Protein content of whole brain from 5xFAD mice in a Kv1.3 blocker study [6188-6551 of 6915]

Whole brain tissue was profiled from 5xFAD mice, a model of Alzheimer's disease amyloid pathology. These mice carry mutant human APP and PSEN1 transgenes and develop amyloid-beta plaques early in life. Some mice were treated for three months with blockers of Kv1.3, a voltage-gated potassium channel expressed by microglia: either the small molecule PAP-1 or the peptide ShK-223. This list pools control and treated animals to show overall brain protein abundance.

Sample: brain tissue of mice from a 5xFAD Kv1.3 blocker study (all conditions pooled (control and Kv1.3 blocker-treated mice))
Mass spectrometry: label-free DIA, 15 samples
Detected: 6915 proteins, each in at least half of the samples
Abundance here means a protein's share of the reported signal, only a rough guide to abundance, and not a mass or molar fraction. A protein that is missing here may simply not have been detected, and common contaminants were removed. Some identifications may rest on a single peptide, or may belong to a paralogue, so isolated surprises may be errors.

6188. Ece1, Endothelin-converting enzyme 1; 1.1 ppm, seen in 11 of 15
6189. Iap; 1.1 ppm
6190. Rbbp6, E3 ubiquitin-protein ligase RBBP6; 1.1 ppm
6191. Fbxo10, F-box only protein 10; 1.1 ppm, seen in 10 of 15
6192. Msh6, DNA mismatch repair protein Msh6; 1.1 ppm
6193. Gorab, RAB6-interacting golgin; 1.1 ppm, seen in 14 of 15
6194. Qtrt2, Queuine tRNA-ribosyltransferase accessory subunit 2; 1.1 ppm
6195. Prr12, Proline-rich protein 12; 1.1 ppm, seen in 8 of 15
6196. Mettl16, RNA N(6)-adenosine-methyltransferase METTL16; 1.1 ppm
6197. Mkrn1, E3 ubiquitin-protein ligase makorin-1; 1.1 ppm, seen in 13 of 15
6198. Fnip1, Folliculin-interacting protein 1; 1.1 ppm, seen in 14 of 15
6199. Mif4gd, MIF4G domain-containing protein; 1.1 ppm, seen in 9 of 15
6200. Scn7a, Sodium channel protein type 7 subunit alpha; 1.1 ppm
6201. Sh3pxd2b, SH3 and PX domain-containing protein 2B; 1.1 ppm, seen in 10 of 15
6202. Iffo1, Non-homologous end joining factor IFFO1; 1.1 ppm
6203. Ubac2, Ubiquitin-associated domain-containing protein 2; 1.1 ppm, seen in 13 of 15
6204. Rpl7l1, Large ribosomal subunit protein uL30-like 1; 1.1 ppm
6205. Fam110b, Protein FAM110B; 1.1 ppm
6206. Kif13a, Kinesin-like protein KIF13A; 1.1 ppm
6207. Cdk19, Cyclin-dependent kinase 19; 1.1 ppm
6208. Rasl11a, Ras-like protein family member 11A; 1.1 ppm, seen in 11 of 15
6209. Jund, Transcription factor JunD; 1.1 ppm, seen in 11 of 15
6210. Celsr3, Cadherin EGF LAG seven-pass G-type receptor 3; 1.1 ppm, seen in 13 of 15
6211. Git2, ARF GTPase-activating protein GIT2; 1.1 ppm, seen in 12 of 15
6212. Foxg1, Forkhead box protein G1; 1.1 ppm, seen in 14 of 15
6213. Klhl29, Kelch-like protein 29; 1.1 ppm, seen in 14 of 15
6214. Chadl, Chondroadherin-like protein; 1.1 ppm
6215. Tmem127, Transmembrane protein 127; 1.1 ppm, seen in 10 of 15
6216. Fbxl4, F-box/LRR-repeat protein 4; 1.1 ppm, seen in 10 of 15
6217. Tmem192, Transmembrane protein 192; 1.1 ppm
6218. Homer3, Homer protein homolog 3; 1.1 ppm
6219. Crabp1, Cellular retinoic acid-binding protein 1; 1.1 ppm, seen in 10 of 15
6220. Anapc15, Anaphase-promoting complex subunit 15; 1.1 ppm, seen in 11 of 15
6221. Caskin2, Caskin-2; 1.1 ppm, seen in 14 of 15
6222. Mrps18c, Small ribosomal subunit protein bS18m; 1.1 ppm, seen in 13 of 15
6223. Panx2, Pannexin-2; 1.1 ppm
6224. Fem1aa, Protein fem-1 homolog A-A; 1 ppm, seen in 12 of 15
6225. Ankrd44, Serine/threonine-protein phosphatase 6 regulatory ankyrin repeat subunit B; 1 ppm, seen in 14 of 15
6226. Dusp22, Dual specificity protein phosphatase 22; 1 ppm
6227. Mrto4, mRNA turnover protein 4 homolog; 1 ppm, seen in 11 of 15
6228. Ccdc32, Coiled-coil domain-containing protein 32; 1 ppm
6229. Ifi204, Interferon-activable protein 204; 1 ppm
6230. Zc3hav1, Zinc finger CCCH-type antiviral protein 1; 1 ppm, seen in 14 of 15
6231. Tmem200a, Transmembrane protein 200A; 1 ppm, seen in 11 of 15
6232. Rpusd3, Mitochondrial mRNA pseudouridine synthase Rpusd3; 1 ppm, seen in 11 of 15
6233. Ints8, Integrator complex subunit 8; 1 ppm
6234. Chic2, Cysteine-rich hydrophobic domain-containing protein 2; 1 ppm, seen in 14 of 15
6235. Fmo1, Flavin-containing monooxygenase 1; 1 ppm
6236. Unk, RING finger protein unkempt homolog; 1 ppm
6237. Pkp1, Plakophilin-1; 1 ppm, seen in 11 of 15
6238. Sh3bp5l, SH3 domain-binding protein 5-like; 1 ppm
6239. Crebbp, Histone lysine acetyltransferase CREBBP; 1 ppm
6240. Bet1, BET1 homolog; 1 ppm
6241. Fbxo45, F-box/SPRY domain-containing protein 1; 1 ppm
6242. Sppl2a, Signal peptide peptidase-like 2A; 1 ppm, seen in 13 of 15
6243. Pex6, Peroxisomal ATPase PEX6; 1 ppm, seen in 14 of 15
6244. Golm1, Golgi membrane protein 1; 1 ppm, seen in 10 of 15
6245. Maco1, Macoilin; 1 ppm, seen in 9 of 15
6246. Riox1, Ribosomal oxygenase 1; 1 ppm
6247. Anks1a, Ankyrin repeat and SAM domain-containing protein 1A; 1 ppm
6248. Fig4, Polyphosphoinositide phosphatase; 1 ppm
6249. Unc13b, Protein unc-13 homolog B; 1 ppm, seen in 14 of 15
6250. Pigb, GPI alpha-1,2-mannosyltransferase 3; 1 ppm, seen in 11 of 15
6251. Cwc22, Pre-mRNA-splicing factor CWC22 homolog; 1 ppm
6252. Cuedc1, CUE domain-containing protein 1; 1 ppm, seen in 14 of 15
6253. Ccdc28b, Coiled-coil domain-containing protein 28B; 1 ppm
6254. Tmem130, Transmembrane protein 130; 1 ppm
6255. Pigl, N-acetylglucosaminyl-phosphatidylinositol de-N-acetylase; 1 ppm, seen in 13 of 15
6256. Gpnmb, Transmembrane glycoprotein NMB; 1 ppm, seen in 10 of 15
6257. Akap8, A-kinase anchor protein 8; 1 ppm
6258. Tbc1d20, TBC1 domain family member 20; 1 ppm, seen in 13 of 15
6259. Tor1a, Torsin-1A; 1 ppm
6260. Tfe3, Transcription factor E3; 1 ppm
6261. Mdm4, Protein Mdm4; 0.99 ppm
6262. Mvb12a, Multivesicular body subunit 12A; 0.99 ppm
6263. Chst2, Carbohydrate sulfotransferase 2; 0.99 ppm
6264. Lgals8, Galectin-8; 0.99 ppm
6265. Parg, Poly(ADP-ribose) glycohydrolase; 0.99 ppm
6266. Bccip, BRCA2 and CDKN1A-interacting protein; 0.99 ppm, seen in 10 of 15
6267. Cgref1, Cell growth regulator with EF hand domain protein 1; 0.99 ppm, seen in 14 of 15
6268. Samd8, Sphingomyelin synthase-related protein 1; 0.99 ppm
6269. Ca11, Carbonic anhydrase-related protein 11; 0.98 ppm
6270. Tcf4, Transcription factor 4; 0.98 ppm
6271. Kctd2, BTB/POZ domain-containing protein KCTD2; 0.98 ppm, seen in 11 of 15
6272. Aasdhppt, L-aminoadipate-semialdehyde dehydrogenase-phosphopantetheinyl transferase; 0.98 ppm
6273. Pdcd2, Programmed cell death protein 2; 0.98 ppm, seen in 10 of 15
6274. Abcg1, ATP-binding cassette sub-family G member 1; 0.98 ppm, seen in 9 of 15
6275. Tnk2, Activated CDC42 kinase 1; 0.98 ppm
6276. Arhgap18, Rho GTPase-activating protein 18; 0.98 ppm
6277. Cbfb, Core-binding factor subunit beta; 0.98 ppm
6278. Smg7, Nonsense-mediated mRNA decay factor SMG7; 0.97 ppm
6279. Coch, Cochlin; 0.97 ppm, seen in 13 of 15
6280. Stag2, Cohesin subunit SA-2; 0.97 ppm, seen in 14 of 15
6281. Nmd3, 60S ribosomal export protein NMD3; 0.96 ppm
6282. Pcdhb14, Protocadherin beta-14; 0.96 ppm
6283. Pld1, Phospholipase D1; 0.96 ppm, seen in 13 of 15
6284. Phlda1, Pleckstrin homology-like domain family A member 1; 0.95 ppm
6285. Cx3cr1, CX3C chemokine receptor 1; 0.95 ppm, seen in 14 of 15
6286. Casp6, Caspase-6; 0.95 ppm, seen in 13 of 15
6287. Pzp, Pregnancy zone protein; 0.95 ppm, seen in 13 of 15
6288. Bcl7b, B-cell CLL/lymphoma 7 protein family member B; 0.94 ppm
6289. Eeig1, Early estrogen-induced gene 1 protein; 0.94 ppm, seen in 13 of 15
6290. Ovca2, Esterase OVCA2; 0.94 ppm, seen in 13 of 15
6291. Vrk3, Serine/threonine-protein kinase VRK3; 0.94 ppm
6292. Apc2, Adenomatous polyposis coli protein 2; 0.93 ppm
6293. Erich5, Glutamate-rich protein 5; 0.93 ppm
6294. Pcnx3, Pecanex-like protein 3; 0.93 ppm
6295. Ppp1r14b, Protein phosphatase 1 regulatory subunit 14B; 0.93 ppm
6296. Npy, Pro-neuropeptide Y; 0.93 ppm, seen in 8 of 15
6297. Dpy19l3, Protein C-mannosyl-transferase DPY19L3; 0.92 ppm, seen in 11 of 15
6298. Slc25a33, Solute carrier family 25 member 33; 0.92 ppm
6299. Ptgr1, Prostaglandin reductase 1; 0.92 ppm, seen in 10 of 15
6300. Nkx1-2, NK1 transcription factor-related protein 2; 0.92 ppm, seen in 11 of 15
6301. Prpf38b, Pre-mRNA-splicing factor 38B; 0.92 ppm
6302. Pxmp2, Peroxisomal membrane protein 2; 0.91 ppm, seen in 12 of 15
6303. Rhobtb2, Rho-related BTB domain-containing protein 2; 0.91 ppm
6304. Mpped1, Metallophosphoesterase domain-containing protein 1; 0.91 ppm, seen in 10 of 15
6305. Yif1a, Protein YIF1A; 0.91 ppm
6306. Lipm, Lipase member M; 0.91 ppm, seen in 14 of 15
6307. Ralgps1, Ras-specific guanine nucleotide-releasing factor RalGPS1; 0.9 ppm
6308. Evi5, Ecotropic viral integration site 5 protein; 0.9 ppm, seen in 14 of 15
6309. Znf830, Zinc finger protein 830; 0.9 ppm
6310. Atxn1, Ataxin-1; 0.9 ppm
6311. Dohh, Deoxyhypusine hydroxylase; 0.89 ppm, seen in 14 of 15
6312. Sos2, Son of sevenless homolog 2; 0.89 ppm
6313. Terf2, Telomeric repeat-binding factor 2; 0.89 ppm, seen in 14 of 15
6314. Churc1, Protein Churchill; 0.89 ppm, seen in 10 of 15
6315. Hacl1, 2-hydroxyacyl-CoA lyase 1; 0.88 ppm, seen in 14 of 15
6316. Bop1, Ribosome biogenesis protein BOP1; 0.88 ppm
6317. Rcsd1, CapZ-interacting protein; 0.88 ppm
6318. Nphp1, Nephrocystin-1; 0.88 ppm
6319. Tmtc3, Protein O-mannosyl-transferase TMTC3; 0.88 ppm
6320. Mest, Mesoderm-specific transcript protein; 0.88 ppm
6321. Tgs1, Trimethylguanosine synthase; 0.88 ppm, seen in 11 of 15
6322. Orai2, Protein orai-2; 0.88 ppm, seen in 11 of 15
6323. Mrtfa, Myocardin-related transcription factor A; 0.88 ppm
6324. Cyb561d2, Transmembrane reductase CYB561D2; 0.87 ppm
6325. Ppip5k2, Inositol hexakisphosphate and diphosphoinositol-pentakisphosphate kinase 2; 0.87 ppm
6326. Casp9, Caspase-9; 0.87 ppm
6327. Tns2, Tensin-2; 0.87 ppm
6328. Hcn4, Potassium/sodium hyperpolarization-activated cyclic nucleotide-gated channel 4; 0.87 ppm, seen in 14 of 15
6329. Adgre5, Adhesion G protein-coupled receptor E5; 0.87 ppm, seen in 9 of 15
6330. Med23, Mediator of RNA polymerase II transcription subunit 23; 0.87 ppm
6331. Nudt8, Mitochondrial coenzyme A diphosphatase NUDT8; 0.87 ppm, seen in 14 of 15
6332. Ints6, Integrator complex subunit 6; 0.86 ppm
6333. Thoc6, THO complex subunit 6 homolog; 0.86 ppm
6334. Ints5, Integrator complex subunit 5; 0.86 ppm
6335. Pex3, Peroxisomal biogenesis factor 3; 0.86 ppm, seen in 10 of 15
6336. Sidt2, SID1 transmembrane family member 2; 0.86 ppm
6337. Dap, Death-associated protein 1; 0.85 ppm
6338. Zfyve27, Protrudin; 0.85 ppm
6339. Unc79, Protein unc-79 homolog; 0.85 ppm
6340. Slc35a1, CMP-sialic acid transporter; 0.85 ppm, seen in 13 of 15
6341. Frzb, Secreted frizzled-related protein 3; 0.85 ppm
6342. Icoslg, ICOS ligand; 0.85 ppm, seen in 11 of 15
6343. Kcnd1, A-type voltage-gated potassium channel KCND1; 0.85 ppm, seen in 13 of 15
6344. Lingo3, Leucine-rich repeat and immunoglobulin-like domain-containing nogo receptor-interacting protein 3; 0.85 ppm, seen in 13 of 15
6345. Fbxw2, F-box/WD repeat-containing protein 2; 0.84 ppm, seen in 12 of 15
6346. Znf532, Zinc finger protein 532; 0.84 ppm
6347. Phf14, PHD finger protein 14; 0.84 ppm
6348. Pold3, DNA polymerase delta subunit 3; 0.84 ppm
6349. Irs1, Insulin receptor substrate 1; 0.84 ppm, seen in 14 of 15
6350. Tgfbi, Transforming growth factor-beta-induced protein ig-h3; 0.84 ppm, seen in 14 of 15
6351. Pcmtd2, Protein-L-isoaspartate O-methyltransferase domain-containing protein 2; 0.83 ppm, seen in 14 of 15
6352. Tspan3, Tetraspanin-3; 0.83 ppm, seen in 8 of 15
6353. Slc27a2, Long-chain fatty acid transport protein 2; 0.83 ppm
6354. Lypd1, Ly6/PLAUR domain-containing protein 1; 0.83 ppm
6355. Ndn, Necdin; 0.82 ppm, seen in 11 of 15
6356. Pbx1, Pre-B-cell leukemia transcription factor 1; 0.82 ppm
6357. Mpv17l, Mpv17-like protein; 0.82 ppm, seen in 9 of 15
6358. Asb6, Ankyrin repeat and SOCS box protein 6; 0.82 ppm
6359. Timm17a, Mitochondrial import inner membrane translocase subunit Tim17-A; 0.82 ppm, seen in 14 of 15
6360. Palld, Palladin; 0.81 ppm, seen in 14 of 15
6361. Ppil2, RING-type E3 ubiquitin-protein ligase PPIL2; 0.81 ppm
6362. Rnf146, E3 ubiquitin-protein ligase RNF146; 0.81 ppm
6363. Slc30a5, Proton-coupled zinc antiporter SLC30A5; 0.81 ppm
6364. Ciao3, Cytosolic iron-sulfur assembly component 3; 0.81 ppm, seen in 14 of 15
6365. Spats2l, SPATS2-like protein; 0.81 ppm
6366. Pak1ip1, p21-activated protein kinase-interacting protein 1; 0.8 ppm
6367. Phlpp1, PH domain leucine-rich repeat-containing protein phosphatase 1; 0.8 ppm
6368. Slc25a26, Mitochondrial S-adenosylmethionine carrier protein; 0.8 ppm, seen in 13 of 15
6369. Ints4, Integrator complex subunit 4; 0.8 ppm
6370. Pkp2, Plakophilin-2; 0.79 ppm, seen in 12 of 15
6371. Amn1, Protein AMN1 homolog; 0.79 ppm, seen in 9 of 15
6372. Ap4m1, AP-4 complex subunit mu-1; 0.79 ppm, seen in 14 of 15
6373. Ascc3, Activating signal cointegrator 1 complex subunit 3; 0.79 ppm
6374. Med15, Mediator of RNA polymerase II transcription subunit 15; 0.79 ppm, seen in 10 of 15
6375. Nup188, Nucleoporin NUP188; 0.79 ppm
6376. Mrpl34, Large ribosomal subunit protein bL34m; 0.79 ppm
6377. Tpk1, Thiamine pyrophosphokinase 1; 0.79 ppm
6378. Nrsn1, Neurensin-1; 0.79 ppm
6379. B9d2, B9 domain-containing protein 2; 0.78 ppm, seen in 8 of 15
6380. Ppp1r42, Protein phosphatase 1 regulatory subunit 42; 0.78 ppm, seen in 13 of 15
6381. Itgb1bp1, Integrin beta-1-binding protein 1; 0.78 ppm, seen in 13 of 15
6382. Galnt17, Polypeptide N-acetylgalactosaminyltransferase 17; 0.78 ppm
6383. Spag1, Sperm-associated antigen 1; 0.78 ppm
6384. Nuak1, NUAK family SNF1-like kinase 1; 0.78 ppm, seen in 10 of 15
6385. Dnal4, Dynein axonemal light chain 4; 0.77 ppm
6386. Xpo4, Exportin-4; 0.77 ppm, seen in 13 of 15
6387. Tmem176b, Transmembrane protein 176B; 0.77 ppm, seen in 11 of 15
6388. Rcbtb2, RCC1 and BTB domain-containing protein 2; 0.77 ppm
6389. Igsf3, Immunoglobulin superfamily member 3; 0.77 ppm
6390. Mettl15, 12S rRNA N(4)-cytidine methyltransferase METTL15; 0.77 ppm, seen in 14 of 15
6391. Ncbp3, Nuclear cap-binding protein subunit 3; 0.77 ppm
6392. Mthfsd, Methenyltetrahydrofolate synthase domain-containing protein; 0.77 ppm
6393. Rasip1, Ras-interacting protein 1; 0.76 ppm
6394. Fyb1, FYN-binding protein 1; 0.76 ppm
6395. Qtrt1, Queuine tRNA-ribosyltransferase catalytic subunit 1; 0.76 ppm
6396. Hebp2, Heme-binding protein 2; 0.76 ppm, seen in 14 of 15
6397. Asb1, Ankyrin repeat and SOCS box protein 1; 0.76 ppm, seen in 14 of 15
6398. Toe1, Target of EGR1 protein 1; 0.76 ppm, seen in 14 of 15
6399. Btd, Biotinidase; 0.76 ppm, seen in 14 of 15
6400. Abl1, Tyrosine-protein kinase ABL1; 0.76 ppm
6401. Ypel1/Ypel2/Ypel3, Protein yippee-like 1; 0.75 ppm, seen in 8 of 15
6402. Emcn, Endomucin; 0.75 ppm, seen in 8 of 15
6403. Chd8, Chromodomain-helicase-DNA-binding protein 8; 0.75 ppm
6404. Pex13, Peroxisomal membrane protein PEX13; 0.75 ppm, seen in 11 of 15
6405. Sowaha, Ankyrin repeat domain-containing protein SOWAHA; 0.75 ppm, seen in 14 of 15
6406. Tmem62, Transmembrane protein 62; 0.75 ppm, seen in 8 of 15
6407. Trim44, Tripartite motif-containing protein 44; 0.74 ppm
6408. Gstt2, Glutathione S-transferase theta-2; 0.74 ppm, seen in 12 of 15
6409. Gabra5, Gamma-aminobutyric acid receptor subunit alpha-5; 0.74 ppm, seen in 14 of 15
6410. Samd10, Sterile alpha motif domain-containing protein 10; 0.74 ppm, seen in 14 of 15
6411. Pik3ip1, Phosphoinositide-3-kinase-interacting protein 1; 0.74 ppm, seen in 13 of 15
6412. Kank4, KN motif and ankyrin repeat domain-containing protein 4; 0.74 ppm
6413. Cbr2, Carbonyl reductase [NADPH] 2; 0.73 ppm, seen in 14 of 15
6414. Dnttip2, Deoxynucleotidyltransferase terminal-interacting protein 2; 0.73 ppm, seen in 13 of 15
6415. Sqle, Squalene monooxygenase; 0.73 ppm, seen in 10 of 15
6416. Fbxo4, F-box only protein 4; 0.73 ppm
6417. Uxs1, UDP-glucuronic acid decarboxylase 1; 0.73 ppm
6418. Scd4, Stearoyl-CoA desaturase 4; 0.72 ppm, seen in 13 of 15
6419. Gpalpp1, GPALPP motifs-containing protein 1; 0.72 ppm
6420. Ncor1, Nuclear receptor corepressor 1; 0.72 ppm
6421. Ddx47, Probable ATP-dependent RNA helicase DDX47; 0.72 ppm, seen in 12 of 15
6422. Dbh, Dopamine beta-hydroxylase; 0.71 ppm
6423. Igdcc4, Immunoglobulin superfamily DCC subclass member 4; 0.71 ppm
6424. Trpm3, Transient receptor potential cation channel subfamily M member 3; 0.69 ppm
6425. Crhr1, Corticotropin-releasing factor receptor 1; 0.69 ppm, seen in 8 of 15
6426. Myo1f, Unconventional myosin-If; 0.69 ppm, seen in 14 of 15
6427. Hivep2, Transcription factor HIVEP2; 0.69 ppm
6428. Nacc2, Nucleus accumbens-associated protein 2; 0.69 ppm
6429. Pus1, Pseudouridylate synthase 1 homolog; 0.68 ppm, seen in 14 of 15
6430. Slc6a20a/Slc6a20b, Sodium- and chloride-dependent transporter XTRP3A; 0.68 ppm, seen in 10 of 15
6431. Cntn5, Contactin-5; 0.68 ppm, seen in 8 of 15
6432. Cdk15, Cyclin-dependent kinase 15; 0.68 ppm, seen in 9 of 15
6433. Mettl14, N(6)-adenosine-methyltransferase non-catalytic subunit METTL14; 0.68 ppm, seen in 10 of 15
6434. Adam15, Disintegrin and metalloproteinase domain-containing protein 15; 0.68 ppm
6435. Slc17a8, Vesicular glutamate transporter 3; 0.67 ppm
6436. Niban1, Protein Niban 1; 0.67 ppm
6437. Lyrm9, LYR motif-containing protein 9; 0.67 ppm, seen in 12 of 15
6438. Trmt11, tRNA (guanine(10)-N(2))-methyltransferase TRMT11; 0.67 ppm, seen in 10 of 15
6439. R3hcc1, R3H and coiled-coil domain-containing protein 1; 0.67 ppm
6440. Bnip2, BCL2/adenovirus E1B 19 kDa protein-interacting protein 2; 0.66 ppm, seen in 11 of 15
6441. Dennd4c, DENN domain-containing protein 4C; 0.66 ppm, seen in 11 of 15
6442. Cdc26, Anaphase-promoting complex subunit CDC26; 0.66 ppm, seen in 10 of 15
6443. Abcg4, ATP-binding cassette subfamily G member 4; 0.66 ppm, seen in 8 of 15
6444. Rpf2, Ribosome production factor 2 homolog; 0.66 ppm
6445. Slc1a6, Excitatory amino acid transporter 4; 0.66 ppm, seen in 10 of 15
6446. Ada, Adenosine deaminase; 0.65 ppm, seen in 9 of 15
6447. Cpeb1, Cytoplasmic polyadenylation element-binding protein 1; 0.65 ppm, seen in 14 of 15
6448. Siae, Sialate O-acetylesterase; 0.65 ppm
6449. Galnt13, Polypeptide N-acetylgalactosaminyltransferase 13; 0.65 ppm, seen in 11 of 15
6450. Twist2, Twist-related protein 2; 0.65 ppm, seen in 11 of 15
6451. Bcl2, Apoptosis regulator Bcl-2; 0.65 ppm, seen in 14 of 15
6452. Heatr3, HEAT repeat-containing protein 3; 0.64 ppm
6453. Rapgef5, Rap guanine nucleotide exchange factor 5; 0.64 ppm
6454. Wnk3, Serine/threonine-protein kinase WNK3; 0.64 ppm
6455. Rcbtb1, RCC1 and BTB domain-containing protein 1; 0.64 ppm
6456. Rrs1, Ribosome biogenesis regulatory protein homolog; 0.64 ppm, seen in 14 of 15
6457. Rpain, RPA-interacting protein; 0.63 ppm, seen in 13 of 15
6458. Lmln, Leishmanolysin-like peptidase; 0.63 ppm, seen in 13 of 15
6459. Tyw3, tRNA wybutosine-synthesizing protein 3 homolog; 0.63 ppm, seen in 14 of 15
6460. Txnrd3, Thioredoxin reductase 3; 0.63 ppm, seen in 14 of 15
6461. Fkbp10, Peptidyl-prolyl cis-trans isomerase FKBP10; 0.63 ppm, seen in 13 of 15
6462. Lpin1, Phosphatidate phosphatase LPIN1; 0.62 ppm, seen in 14 of 15
6463. Cerk, Ceramide kinase; 0.62 ppm
6464. Atxn3, Ataxin-3; 0.62 ppm, seen in 14 of 15
6465. Lrig1, Leucine-rich repeats and immunoglobulin-like domains protein 1; 0.62 ppm
6466. Ap5z1, AP-5 complex subunit zeta-1; 0.62 ppm
6467. Smarcc1, SWI/SNF complex subunit SMARCC1; 0.61 ppm
6468. Bloc1s4, Biogenesis of lysosome-related organelles complex 1 subunit 4; 0.61 ppm, seen in 8 of 15
6469. Dolpp1, Dolichyldiphosphatase 1; 0.61 ppm, seen in 14 of 15
6470. Dnajc15, DnaJ homolog subfamily C member 15; 0.61 ppm, seen in 12 of 15
6471. Yipf6, Protein YIPF6; 0.6 ppm, seen in 12 of 15
6472. Rmdn2, Regulator of microtubule dynamics protein 2; 0.6 ppm
6473. Fut9, 4-galactosyl-N-acetylglucosaminide 3-alpha-L-fucosyltransferase 9; 0.6 ppm, seen in 9 of 15
6474. Znf346, Zinc finger protein 346; 0.6 ppm
6475. Atp2a3, Sarcoplasmic/endoplasmic reticulum calcium ATPase 3; 0.6 ppm, seen in 10 of 15
6476. Itga4, Integrin alpha-4; 0.6 ppm, seen in 8 of 15
6477. S1pr5, Sphingosine 1-phosphate receptor 5; 0.6 ppm, seen in 12 of 15
6478. Emc9, ER membrane protein complex subunit 9; 0.6 ppm, seen in 9 of 15
6479. Pml, Protein PML; 0.6 ppm
6480. Otof, Otoferlin; 0.6 ppm, seen in 10 of 15
6481. Xrcc1, DNA repair protein XRCC1; 0.6 ppm
6482. C1qtnf1, Complement C1q tumor necrosis factor-related protein 1; 0.6 ppm, seen in 10 of 15
6483. Pus7, Pseudouridylate synthase 7 homolog; 0.59 ppm, seen in 14 of 15
6484. IntS13, Integrator complex subunit 13; 0.59 ppm, seen in 12 of 15
6485. Slc39a14, Metal cation symporter ZIP14; 0.59 ppm, seen in 9 of 15
6486. Stard3, StAR-related lipid transfer protein 3; 0.59 ppm, seen in 12 of 15
6487. Dtnbp1, Dysbindin; 0.59 ppm, seen in 8 of 15
6488. Foxo3, Forkhead box protein O3; 0.59 ppm
6489. Slc35f3, Solute carrier family 35 member F3; 0.59 ppm
6490. Trim65, E3 ubiquitin-protein ligase TRIM65; 0.59 ppm, seen in 8 of 15
6491. Kank3, KN motif and ankyrin repeat domain-containing protein 3; 0.58 ppm, seen in 14 of 15
6492. Rnf157, E3 ubiquitin ligase Rnf157; 0.58 ppm
6493. Ints14, Integrator complex subunit 14; 0.58 ppm, seen in 8 of 15
6494. Tmem237, Transmembrane protein 237; 0.58 ppm, seen in 14 of 15
6495. Noa1, Nitric oxide-associated protein 1; 0.58 ppm, seen in 12 of 15
6496. Hgh1, Protein HGH1 homolog; 0.58 ppm
6497. Atn1, Atrophin-1; 0.58 ppm
6498. Eif2ak4, eIF-2-alpha kinase GCN2; 0.57 ppm, seen in 11 of 15
6499. Wscd1, Sialate:O-sulfotransferase 1; 0.57 ppm, seen in 10 of 15
6500. Ctc1, CST complex subunit CTC1; 0.56 ppm
6501. Ptpdc1, Protein tyrosine phosphatase domain-containing protein 1; 0.56 ppm
6502. Ift74, Intraflagellar transport protein 74 homolog; 0.56 ppm, seen in 13 of 15
6503. Klf13, Krueppel-like factor 13; 0.56 ppm, seen in 13 of 15
6504. Zbtb7a, Zinc finger and BTB domain-containing protein 7A; 0.56 ppm, seen in 13 of 15
6505. Mknk1, MAP kinase-interacting serine/threonine-protein kinase 1; 0.56 ppm, seen in 14 of 15
6506. Pgpep1, Pyroglutamyl-peptidase 1; 0.56 ppm, seen in 13 of 15
6507. Aqr, RNA helicase aquarius; 0.55 ppm
6508. Ssh1, Protein phosphatase Slingshot homolog 1; 0.55 ppm
6509. Marchf6, E3 ubiquitin-protein ligase MARCHF6; 0.55 ppm, seen in 8 of 15
6510. Nom1, Nucleolar MIF4G domain-containing protein 1; 0.55 ppm
6511. Scyl3, Protein-associating with the carboxyl-terminal domain of ezrin; 0.55 ppm
6512. Hspb6, Heat shock protein beta-6; 0.54 ppm, seen in 9 of 15
6513. Npr2, Atrial natriuretic peptide receptor 2; 0.54 ppm, seen in 14 of 15
6514. Rsrc1, Serine/Arginine-related protein 53; 0.54 ppm
6515. Gtpbp8, GTP-binding protein 8; 0.54 ppm
6516. Ccp110, Centriolar coiled-coil protein of 110 kDa; 0.54 ppm
6517. Aph1b, Gamma-secretase subunit APH-1B; 0.54 ppm, seen in 12 of 15
6518. Nhsl3, NHS-like protein 3; 0.54 ppm, seen in 13 of 15
6519. Atp13a2, Polyamine-transporting ATPase 13A2; 0.54 ppm, seen in 11 of 15
6520. Poglut3, Protein O-glucosyltransferase 3; 0.54 ppm
6521. Trim21, E3 ubiquitin-protein ligase TRIM21; 0.54 ppm, seen in 10 of 15
6522. Wipf1, WAS/WASL-interacting protein family member 1; 0.54 ppm, seen in 13 of 15
6523. Mettl9, Protein-L-histidine N-pros-methyltransferase; 0.53 ppm
6524. Ppp4r1, Serine/threonine-protein phosphatase 4 regulatory subunit 1; 0.53 ppm
6525. Snapin, SNARE-associated protein Snapin; 0.53 ppm, seen in 14 of 15
6526. Pdgfrb, Platelet-derived growth factor receptor beta; 0.53 ppm, seen in 11 of 15
6527. Gabpa, GA-binding protein alpha chain; 0.53 ppm
6528. Med1, Mediator of RNA polymerase II transcription subunit 1; 0.53 ppm
6529. Tmem164, Transmembrane protein 164; 0.53 ppm, seen in 14 of 15
6530. Erf, ETS domain-containing transcription factor ERF; 0.53 ppm
6531. Masp1, Mannan-binding lectin serine protease 1; 0.53 ppm, seen in 9 of 15
6532. Slc6a13, Sodium- and chloride-dependent GABA transporter 2; 0.53 ppm, seen in 8 of 15
6533. Mfsd10, Major facilitator superfamily domain-containing protein 10; 0.52 ppm, seen in 10 of 15
6534. Sgf29, SAGA-associated factor 29; 0.52 ppm, seen in 11 of 15
6535. Sipa1, Signal-induced proliferation-associated protein 1; 0.52 ppm
6536. Arhgef28, Rho guanine nucleotide exchange factor 28; 0.52 ppm
6537. Fgg, Fibrinogen gamma chain; 0.52 ppm
6538. Arrdc1, Arrestin domain-containing protein 1; 0.52 ppm, seen in 11 of 15
6539. Jak2, Tyrosine-protein kinase JAK2; 0.51 ppm, seen in 14 of 15
6540. Cib1, Calcium and integrin-binding protein 1; 0.51 ppm, seen in 13 of 15
6541. Abhd13, Protein ABHD13; 0.51 ppm, seen in 14 of 15
6542. Cyb5d2, Neuferricin; 0.51 ppm, seen in 14 of 15
6543. Msl1, Male-specific lethal 1 homolog; 0.51 ppm, seen in 12 of 15
6544. Scap, Sterol regulatory element-binding protein cleavage-activating protein; 0.51 ppm, seen in 8 of 15
6545. Impa2, Inositol monophosphatase 2; 0.51 ppm, seen in 11 of 15
6546. Naf1, H/ACA ribonucleoprotein complex non-core subunit NAF1; 0.5 ppm, seen in 10 of 15
6547. Nek4, Serine/threonine-protein kinase Nek4; 0.5 ppm
6548. Ehhadh, Peroxisomal bifunctional enzyme; 0.5 ppm
6549. Snrnp27, U4/U6.U5 small nuclear ribonucleoprotein 27 kDa protein; 0.5 ppm
6550. Klhdc7a, Kelch domain-containing protein 7A; 0.5 ppm, seen in 14 of 15
6551. Rab34, Ras-related protein Rab-34; 0.5 ppm, seen in 12 of 15